Metabolites identified in radicles of melon (Cucumis melo) seedlings from seeds treated with TasA or fengycin

Melon seeds were treated with one of two components of the Bacillus subtilis biofilm matrix: TasA, an amyloid-forming structural protein, or fengycin, an antifungal lipopeptide. Both are reported to target oil bodies in the seed and to speed radicle development. Radicles from the germinated seedlings were extracted in methanol and profiled by untargeted LC-MS/MS. Compounds were named by matching fragment spectra to reference libraries.

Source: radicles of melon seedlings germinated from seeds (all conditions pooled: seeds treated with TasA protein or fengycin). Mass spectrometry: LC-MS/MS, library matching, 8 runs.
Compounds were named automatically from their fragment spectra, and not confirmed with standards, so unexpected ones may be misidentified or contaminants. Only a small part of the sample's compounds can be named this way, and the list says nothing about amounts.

Metabolite	Runs seen in
Pantothenic acid	8/8
Lumichrome	4/8
Phosphocholine	4/8
gamma-Glutamylalanine	2/8
N6-Threonylcarbamoyladenosine	2/8

The identified compounds are ordinary plant cell metabolites: pantothenic acid (vitamin B5), phosphocholine (the head group of phosphatidylcholine), a gamma-glutamyl dipeptide and a modified tRNA nucleoside. Lumichrome is a breakdown product of riboflavin that both plants and bacteria make, and it has been described as a growth-promoting signal in plant roots. The list is short and is not a complete inventory of radicle metabolites.